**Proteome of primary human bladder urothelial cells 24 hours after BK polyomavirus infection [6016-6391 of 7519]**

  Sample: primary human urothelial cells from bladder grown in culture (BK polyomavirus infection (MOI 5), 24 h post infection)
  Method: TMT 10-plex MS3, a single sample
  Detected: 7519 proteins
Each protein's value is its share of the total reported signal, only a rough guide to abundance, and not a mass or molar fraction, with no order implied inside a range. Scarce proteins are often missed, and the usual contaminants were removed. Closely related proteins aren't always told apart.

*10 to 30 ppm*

| Gene | Accession | Matched species |
| --- | --- | --- |
| ABCB10 | Q9NRK6 | Homo sapiens |
| ABHD17B | Q5VST6 | Homo sapiens |
| ABT1 | Q9ULW3 | Homo sapiens |
| ABTB3 | A6QL63 | Homo sapiens |
| ACP2 | P11117 | Homo sapiens |
| ACP6 | Q9NPH0 | Homo sapiens |
| ACTR5 | Q9H9F9 | Homo sapiens |
| ADGRG1 | Q9Y653 | Homo sapiens |
| AFAP1 | Q8N556 | Homo sapiens |
| AFF1 | P51825 | Homo sapiens |
| AFF4 | Q9UHB7 | Homo sapiens |
| AGFG2 | O95081 | Homo sapiens |
| AGPAT1 | Q99943 | Homo sapiens |
| ALKBH3 | Q96Q83 | Homo sapiens |
| AMFR | Q9UKV5 | Homo sapiens |
| AMMECR1 | Q9Y4X0 | Homo sapiens |
| AMOTL1 | Q8IY63 | Homo sapiens |
| ANKMY2 | Q8IV38 | Homo sapiens |
| APPBP2 | Q92624 | Homo sapiens |
| ARHGAP6 | O43182 | Homo sapiens |
| ARHGEF6 | Q15052 | Homo sapiens |
| ARID4A | P29374 | Homo sapiens |
| ARL6 | Q9H0F7 | Homo sapiens |
| ARSB | P15848 | Homo sapiens |
| ASF1A | Q9Y294 | Homo sapiens |
| B3GNT2 | Q9NY97 | Homo sapiens |
| B4GALT4 | O60513 | Homo sapiens |
| B9D1 | Q9UPM9 | Homo sapiens |
| BAG4 | O95429 | Homo sapiens |
| BBS2 | Q9BXC9 | Homo sapiens |
| BCAS3 | Q9H6U6 | Homo sapiens |
| BHMT | Q93088 | Homo sapiens |
| BLOC1S2 | Q6QNY1 | Homo sapiens |
| BLOC1S4 | Q9NUP1 | Homo sapiens |
| BLOC1S5 | Q8TDH9 | Homo sapiens |
| BMAL1 | O00327 | Homo sapiens |
| BMPR2 | Q13873 | Homo sapiens |
| BNIP3 | Q12983 | Homo sapiens |
| BNIP3L | O60238 | Homo sapiens |
| BOLA3 | Q53S33 | Homo sapiens |
| BRAT1 | Q6PJG6 | Homo sapiens |
| BRCA2 | P51587 | Homo sapiens |
| BRD9 | Q9H8M2 | Homo sapiens |
| BRI3BP | Q8WY22 | Homo sapiens |
| C12orf43 | F5H7W8 | Homo sapiens |
| C18orf21 | Q32NC0 | Homo sapiens |
| C2CD2L | O14523 | Homo sapiens |
| C2orf69 | Q8N8R5 | Homo sapiens |
| C4orf33 | Q8N1A6 | Homo sapiens |
| C5orf22 | Q49AR2 | Homo sapiens |
| CAPN5 | E7EV01 | Homo sapiens |
| CBLC | Q9ULV8 | Homo sapiens |
| CCDC120 | Q96HB5 | Homo sapiens |
| CCDC28A | Q8IWP9 | Homo sapiens |
| CCDC97 | Q96F63 | Homo sapiens |
| CCND2 | P30279 | Homo sapiens |
| CCP110 | O43303 | Homo sapiens |
| CD274 | Q9NZQ7 | Homo sapiens |
| CD276 | Q5ZPR3 | Homo sapiens |
| CD47 | Q08722 | Homo sapiens |
| CD63 | P08962 | Homo sapiens |
| CDC25C | P30307 | Homo sapiens |
| CDC7 | O00311 | Homo sapiens |
| CENPB | P07199 | Homo sapiens |
| CEP78 | Q5JTW2 | Homo sapiens |
| CEP89 | Q96ST8 | Homo sapiens |
| CHKB | Q9Y259 | Homo sapiens |
| CLK3 | P49761 | Homo sapiens |
| CLN8 | Q9UBY8 | Homo sapiens |
| CLPTM1L | Q96KA5 | Homo sapiens |
| CLUAP1 | J3KNW5 | Homo sapiens |
| CNN1 | P51911 | Homo sapiens |
| CNOT2 | Q9NZN8 | Homo sapiens |
| CNOT7 | Q9UIV1 | Homo sapiens |
| COL6A1 | P12109 | Homo sapiens |
| COPZ2 | Q9P299 | Homo sapiens |
| CORO2B | Q9UQ03 | Homo sapiens |
| CRADD | P78560 | Homo sapiens |
| CSNK1E | P49674 | Homo sapiens |
| CST3 | P01034 | Homo sapiens |
| CTSO | P43234 | Homo sapiens |
| CUEDC2 | Q9H467 | Homo sapiens |
| CYTH2 | Q99418 | Homo sapiens |
| DCBLD1 | Q8N8Z6 | Homo sapiens |
| DCK | D6RFG8 | Homo sapiens |
| DCUN1D3 | Q8IWE4 | Homo sapiens |
| DCUN1D4 | Q92564 | Homo sapiens |
| DDIT4 | Q9NX09 | Homo sapiens |
| DENND1A | Q8TEH3 | Homo sapiens |
| DNAJC25 | Q9H1X3 | Homo sapiens |
| DOCK8 | Q8NF50 | Homo sapiens |
| DPH1 | Q9BZG8 | Homo sapiens |
| DPYD | Q12882 | Homo sapiens |
| DPYSL5 | Q9BPU6 | Homo sapiens |
| DR1 | Q01658 | Homo sapiens |
| DSTYK | Q6XUX3 | Homo sapiens |
| DUOXA1 | Q1HG43 | Homo sapiens |
| ECHDC3 | Q96DC8 | Homo sapiens |
| ELP5 | Q8TE02 | Homo sapiens |
| ENTPD3 | O75355 | Homo sapiens |
| EPHA4 | P54764 | Homo sapiens |
| ERCC4 | Q92889 | Homo sapiens |
| ERF | P50548 | Homo sapiens |
| ERICH1 | Q86X53 | Homo sapiens |
| ESPL1 | Q14674 | Homo sapiens |
| ESPN | B1AK53 | Homo sapiens |
| ESRRA | P11474 | Homo sapiens |
| EXO1 | Q9UQ84 | Homo sapiens |
| EXOSC3 | Q9NQT5 | Homo sapiens |
| EXT1 | Q16394 | Homo sapiens |
| EYA3 | Q99504 | Homo sapiens |
| FAM135A | Q9P2D6 | Homo sapiens |
| FAM168B | A1KXE4 | Homo sapiens |
| FGD1 | P98174 | Homo sapiens |
| FHIP1A | Q05DH4 | Homo sapiens |
| FIG4 | Q92562 | Homo sapiens |
| FILIP1 | Q7Z7B0 | Homo sapiens |
| FUOM | A2VDF0 | Homo sapiens |
| GAB1 | Q13480 | Homo sapiens |
| GABARAPL2 | P60520 | Homo sapiens |
| GATB | O75879 | Homo sapiens |
| GCSH | P23434 | Homo sapiens |
| GDAP1 | Q8TB36 | Homo sapiens |
| GDPGP1 | Q6ZNW5 | Homo sapiens |
| GFER | P55789 | Homo sapiens |
| GFOD2 | Q3B7J2 | Homo sapiens |
| GINS2 | Q9Y248 | Homo sapiens |
| GLCE | O94923 | Homo sapiens |
| GNB4 | Q9HAV0 | Homo sapiens |
| GNB5 | O14775 | Homo sapiens |
| GNPTG | Q9UJJ9 | Homo sapiens |
| GPATCH2L | Q9NWQ4 | Homo sapiens |
| GPN3 | Q9UHW5 | Homo sapiens |
| GPX7 | Q96SL4 | Homo sapiens |
| GRAMD2B | Q96HH9 | Homo sapiens |
| GRAMD4 | Q6IC98 | Homo sapiens |
| GRB14 | Q14449 | Homo sapiens |
| GTF3C6 | Q969F1 | Homo sapiens |
| HCFC2 | Q9Y5Z7 | Homo sapiens |
| HDAC6 | B4DZH6 | Homo sapiens |
| HINT3 | Q9NQE9 | Homo sapiens |
| HMGXB3 | Q12766 | Homo sapiens |
| HPS5 | Q9UPZ3 | Homo sapiens |
| IGFBP4 | P22692 | Homo sapiens |
| IGSF8 | Q969P0 | Homo sapiens |
| INPP5A | Q14642 | Homo sapiens |
| INTS2 | Q9H0H0 | Homo sapiens |
| ITGA5 | P08648 | Homo sapiens |
| ITGB8 | P26012 | Homo sapiens |
| KBTBD11 | O94819 | Homo sapiens |
| KCTD10 | Q9H3F6 | Homo sapiens |
| KCTD18 | Q6PI47 | Homo sapiens |
| KIAA0753 | Q2KHM9 | Homo sapiens |
| KLHL11 | Q9NVR0 | Homo sapiens |
| KLHL12 | Q53G59 | Homo sapiens |
| KLK10 | O43240 | Homo sapiens |
| KRAS | P01116 | Homo sapiens |
| KRIT1 | O00522 | Homo sapiens |
| LARP1B | Q659C4 | Homo sapiens |
| LIMD2 | Q9BT23 | Homo sapiens |
| LIN9 | H0Y322 | Homo sapiens |
| LMF2 | Q9BU23 | Homo sapiens |
| LNX2 | Q8N448 | Homo sapiens |
| LRP10 | Q7Z4F1 | Homo sapiens |
| LRRN4 | Q8WUT4 | Homo sapiens |
| LTBP3 | Q9NS15 | Homo sapiens |
| MAN1A2 | O60476 | Homo sapiens |
| MAP1A | E9PGC8 | Homo sapiens |
| MAPKBP1 | O60336 | Homo sapiens |
| MARK4 | Q96L34 | Homo sapiens |
| MAX | P61244 | Homo sapiens |
| MCC | P23508 | Homo sapiens |
| MEAF6 | Q9HAF1 | Homo sapiens |
| MED19 | A0JLT2 | Homo sapiens |
| MED4 | Q9NPJ6 | Homo sapiens |
| MED9 | Q9NWA0 | Homo sapiens |
| METTL18 | O95568 | Homo sapiens |
| MFSD4B | Q5TF39 | Homo sapiens |
| MGAT5 | Q09328 | Homo sapiens |
| MGLL | Q99685 | Homo sapiens |
| MIB2 | Q96AX9 | Homo sapiens |
| MIEN1 | Q9BRT3 | Homo sapiens |
| MIGA1 | Q8NAN2 | Homo sapiens |
| MPDU1 | O75352 | Homo sapiens |
| MRGBP | Q9NV56 | Homo sapiens |
| MRPL10 | Q7Z7H8 | Homo sapiens |
| MRPL21 | Q7Z2W9 | Homo sapiens |
| MRPL23 | Q16540 | Homo sapiens |
| MRPL42 | S4R2Z7 | Homo sapiens |
| MRS2 | Q9HD23 | Homo sapiens |
| MT1E | P04732 | Homo sapiens |
| MTERF4 | Q7Z6M4 | Homo sapiens |
| MTF1 | Q14872 | Homo sapiens |
| MTNAP1 | Q9BSJ5 | Homo sapiens |
| MXRA7 | Q6ZR64 | Homo sapiens |
| N4BP2 | Q86UW6 | Homo sapiens |
| NADK | O95544 | Homo sapiens |
| NAF1 | Q96HR8 | Homo sapiens |
| NAGLU | P54802 | Homo sapiens |
| NAV3 | Q8IVL0 | Homo sapiens |
| NCOA3 | Q9Y6Q9 | Homo sapiens |
| NDUFA11 | Q86Y39 | Homo sapiens |
| NDUFAF5 | Q5TEU4 | Homo sapiens |
| NECAP1 | Q8NC96 | Homo sapiens |
| NECTIN2 | Q92692 | Homo sapiens |
| NFIX | Q14938 | Homo sapiens |
| NFKBIL1 | Q9UBC1 | Homo sapiens |
| NGLY1 | Q96IV0 | Homo sapiens |
| NMRK1 | Q9NWW6 | Homo sapiens |
| NOC4L | Q9BVI4 | Homo sapiens |
| NOL12 | Q9UGY1 | Homo sapiens |
| NOL3 | O60936 | Homo sapiens |
| NSL1 | Q96IY1 | Homo sapiens |
| NSMCE2 | Q96MF7 | Homo sapiens |
| NUDT19 | A8MXV4 | Homo sapiens |
| OGDHL | Q9ULD0 | Homo sapiens |
| OSMR | Q99650 | Homo sapiens |
| PAAT | Q9H8K7 | Homo sapiens |
| PAN2 | Q504Q3 | Homo sapiens |
| PANX1 | Q96RD7 | Homo sapiens |
| PARP10 | E9PNI7 | Homo sapiens |
| PCLAF | H0YMA4 | Homo sapiens |
| PDCD2 | Q16342 | Homo sapiens |
| PDCD2L | Q9BRP1 | Homo sapiens |
| PEG10 | Q86TG7 | Homo sapiens |
| PHF12 | Q96QT6 | Homo sapiens |
| PHYHD1 | Q5SRE7 | Homo sapiens |
| PIN4 | Q9Y237 | Homo sapiens |
| PIP4K2A | P48426 | Homo sapiens |
| PIP4P1 | Q86T03 | Homo sapiens |
| PKIA | P61925 | Homo sapiens |
| PKN1 | Q16512 | Homo sapiens |
| PLA2G6 | O60733 | Homo sapiens |
| PLBD1 | Q6P4A8 | Homo sapiens |
| PLEKHF1 | Q96S99 | Homo sapiens |
| PLEKHG1 | Q9ULL1 | Homo sapiens |
| POLK | Q9UBT6 | Homo sapiens |
| POLR2I | P36954 | Homo sapiens |
| POM121C | A8CG34 | Homo sapiens |
| POMC | P01189 | Homo sapiens |
| POSTN | Q15063 | Homo sapiens |
| PPDPF | Q9H3Y8 | Homo sapiens |
| PPOX | P50336 | Homo sapiens |
| PPP1R11 | O60927 | Homo sapiens |
| PRKX | P51817 | Homo sapiens |
| PROSER1 | Q86XN7 | Homo sapiens |
| PRTFDC1 | Q9NRG1 | Homo sapiens |
| PTBP2 | Q9UKA9 | Homo sapiens |
| PTDSS2 | Q9BVG9 | Homo sapiens |
| PTGR3 | Q8N4Q0 | Homo sapiens |
| PTPN3 | P26045 | Homo sapiens |
| PTPRG | P23470 | Homo sapiens |
| RAB24 | Q969Q5 | Homo sapiens |
| RABIF | P47224 | Homo sapiens |
| RAD1 | O60671 | Homo sapiens |
| RAD54L | Q92698 | Homo sapiens |
| RALGPS2 | Q86X27 | Homo sapiens |
| RBM7 | J3KPD3 | Homo sapiens |
| RBPMS | Q93062 | Homo sapiens |
| RC3H2 | Q9HBD1 | Homo sapiens |
| RCAN1 | P53805 | Homo sapiens |
| RCCD1 | A6NED2 | Homo sapiens |
| RFX7 | Q2KHR2 | Homo sapiens |
| RGS20 | O76081 | Homo sapiens |
| RHOD | O00212 | Homo sapiens |
| RHOT1 | Q8IXI2 | Homo sapiens |
| RIC8B | B7WPL0 | Homo sapiens |
| RNF149 | Q8NC42 | Homo sapiens |
| RNF2 | Q99496 | Homo sapiens |
| RNF41 | Q9H4P4 | Homo sapiens |
| RPL26L1 | Q9UNX3 | Homo sapiens |
| RPL37 | P61927 | Homo sapiens |
| RPL39 | P62891 | Homo sapiens |
| RPP25L | Q8N5L8 | Homo sapiens |
| RPS15A | P62244 | Homo sapiens |
| RPS6KC1 | Q96S38 | Homo sapiens |
| RPTN | Q6XPR3 | Homo sapiens |
| RRAGD | Q9NQL2 | Homo sapiens |
| RXRA | P19793 | Homo sapiens |
| SAMTOR | Q1RMZ1 | Homo sapiens |
| SANBR | Q6NSI8 | Homo sapiens |
| SCAMP3 | O14828 | Homo sapiens |
| SCLT1 | Q96NL6 | Homo sapiens |
| SCO1 | O75880 | Homo sapiens |
| SDK2 | Q58EX2 | Homo sapiens |
| SEC61B | P60468 | Homo sapiens |
| SELENOT | P62341 | Homo sapiens |
| SEMA4C | Q9C0C4 | Homo sapiens |
| SEPTIN3 | Q9UH03 | Homo sapiens |
| SERPINI1 | Q99574 | Homo sapiens |
| SFXN2 | Q96NB2 | Homo sapiens |
| SFXN4 | Q6P4A7 | Homo sapiens |
| SFXN5 | Q8TD22 | Homo sapiens |
| SH2D3A | Q9BRG2 | Homo sapiens |
| SH3BGRL2 | Q9UJC5 | Homo sapiens |
| SHROOM3 | Q8TF72 | Homo sapiens |
| SIPA1L2 | Q9P2F8 | Homo sapiens |
| SIX4 | Q9UIU6 | Homo sapiens |
| SLBP | F8W8D3 | Homo sapiens |
| SLC12A9 | Q9BXP2 | Homo sapiens |
| SLC16A7 | O60669 | Homo sapiens |
| SLC2A9 | Q9NRM0 | Homo sapiens |
| SLC35F6 | Q8N357 | Homo sapiens |
| SLC38A9 | Q8NBW4 | Homo sapiens |
| Small | P03082 | BK polyomavirus |
| SNRPE | P62304 | Homo sapiens |
| SOAT1 | P35610 | Homo sapiens |
| SP140 | Q13342 | Homo sapiens |
| SPC25 | Q9HBM1 | Homo sapiens |
| SPINDOC | Q9BUA3 | Homo sapiens |
| SPRYD3 | F8VWW7 | Homo sapiens |
| STARD3NL | O95772 | Homo sapiens |
| STARD4 | Q96DR4 | Homo sapiens |
| STARD7 | Q9NQZ5 | Homo sapiens |
| STK16 | O75716 | Homo sapiens |
| STYX | Q8WUJ0 | Homo sapiens |
| SUPT7L | O94864 | Homo sapiens |
| SYN1 | P17600 | Homo sapiens |
| SYNJ2BP | P57105 | Homo sapiens |
| TADA1 | Q96BN2 | Homo sapiens |
| TARBP1 | Q13395 | Homo sapiens |
| TBC1D22A | Q8WUA7 | Homo sapiens |
| TBPL2 | Q6SJ96 | Homo sapiens |
| TCF7L2 | Q9NQB0 | Homo sapiens |
| TECPR1 | Q7Z6L1 | Homo sapiens |
| TEX30 | Q5JUR7 | Homo sapiens |
| THEM6 | Q8WUY1 | Homo sapiens |
| TICAM1 | Q8IUC6 | Homo sapiens |
| TIMM17A | Q99595 | Homo sapiens |
| TIMMDC1 | Q9NPL8 | Homo sapiens |
| TJP3 | O95049 | Homo sapiens |
| TMC6 | Q7Z403 | Homo sapiens |
| TMEM106B | Q9NUM4 | Homo sapiens |
| TMEM168 | Q9H0V1 | Homo sapiens |
| TMEM248 | Q9NWD8 | Homo sapiens |
| TMEM62 | Q0P6H9 | Homo sapiens |
| TMEM63A | O94886 | Homo sapiens |
| TNFSF10 | P50591 | Homo sapiens |
| TNRC18 | H9KVB4 | Homo sapiens |
| TOMM5 | F8W8Z9 | Homo sapiens |
| TOR3A | Q9H497 | Homo sapiens |
| TPCN1 | Q9ULQ1 | Homo sapiens |
| TPRN | Q4KMQ1 | Homo sapiens |
| TRAF3 | Q13114 | Homo sapiens |
| TREX1 | Q9NSU2 | Homo sapiens |
| TRIM65 | Q6PJ69 | Homo sapiens |
| TRMT112 | Q9UI30 | Homo sapiens |
| TSC22D3 | Q99576 | Homo sapiens |
| TSEN34 | Q9BSV6 | Homo sapiens |
| TSR2 | Q969E8 | Homo sapiens |
| TTC33 | Q6PID6 | Homo sapiens |
| TTC7B | Q86TV6 | Homo sapiens |
| TTL | Q8NG68 | Homo sapiens |
| TTLL4 | Q14679 | Homo sapiens |
| TUT1 | F5H0R1 | Homo sapiens |
| TXNL4B | Q9NX01 | Homo sapiens |
| TYRO3 | Q06418 | Homo sapiens |
| TYW1 | Q9NV66 | Homo sapiens |
| UBE2J2 | Q8N2K1 | Homo sapiens |
| UBE2Q2 | Q8WVN8 | Homo sapiens |
| UBQLN2 | Q9UHD9 | Homo sapiens |
| UBXN2B | Q14CS0 | Homo sapiens |
| UCK1 | Q9HA47 | Homo sapiens |
| UGCG | Q16739 | Homo sapiens |
| ULK3 | Q6PHR2 | Homo sapiens |
| USP11 | P51784 | Homo sapiens |
| USP43 | Q70EL4 | Homo sapiens |
| VAMP4 | O75379 | Homo sapiens |
| VANGL1 | Q8TAA9 | Homo sapiens |
| WDR24 | Q96S15 | Homo sapiens |
| WDR54 | Q9H977 | Homo sapiens |
| XYLB | O75191 | Homo sapiens |
| ZBTB4 | Q9P1Z0 | Homo sapiens |
| ZC3H12C | Q9C0D7 | Homo sapiens |
| ZNF346 | Q9UL40 | Homo sapiens |
| ZWINT | O95229 | Homo sapiens |